## Schizosaccharomyces pombe SPAC9E9.09c Putative aldehyde dehydrogenase-like protein C9E9.09c

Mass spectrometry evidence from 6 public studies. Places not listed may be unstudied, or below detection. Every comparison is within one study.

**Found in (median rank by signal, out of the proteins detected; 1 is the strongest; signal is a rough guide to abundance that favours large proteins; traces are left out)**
• cultured cells [no. 100 of 1800 (4 studies, 46 to 160)]

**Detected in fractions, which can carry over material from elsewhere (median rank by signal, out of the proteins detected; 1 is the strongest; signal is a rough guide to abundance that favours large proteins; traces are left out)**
• cultured cells, culture medium [no. 390 of 2800 (1 study)]

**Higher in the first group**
• phosphate-free medium for 4 h vs before starvation — Schizosaccharomyces pombe whole-cell lysates — 2.5×
• phosphate-free medium for 8 h vs before starvation — Schizosaccharomyces pombe whole-cell lysates — 3.8×
• phosphate-free medium for 12 h vs before starvation — Schizosaccharomyces pombe whole-cell lysates — 3.9×
• phosphate-free medium for 24 h vs before starvation — Schizosaccharomyces pombe whole-cell lysates — 2.8×
• phosphate starvation for 12 h vs phosphate-replete medium — culture medium of Schizosaccharomyces pombe cells grown in defined synthetic medium for 12 h — 3× (n=3)